Title: SOD1, Superoxide dismutase [Cu-Zn], Macaca fascicularis [Q8HXQ1]

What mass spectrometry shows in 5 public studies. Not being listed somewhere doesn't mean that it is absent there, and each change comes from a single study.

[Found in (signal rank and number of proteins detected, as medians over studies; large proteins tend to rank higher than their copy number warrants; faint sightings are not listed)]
- spinal cord  #70 of 5200 (1 study)
- cerebrospinal fluid  #28 of 640 (1 study)
- cerebral cortex  #100 of 5300 (1 study)
- liver  #130 of 4300 (1 study)
- sperm  #92 of 1500 (1 study)

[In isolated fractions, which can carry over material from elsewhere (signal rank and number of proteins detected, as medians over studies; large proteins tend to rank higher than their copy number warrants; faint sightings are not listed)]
- cerebral cortex, synaptosomes  #190 of 7900 (1 study)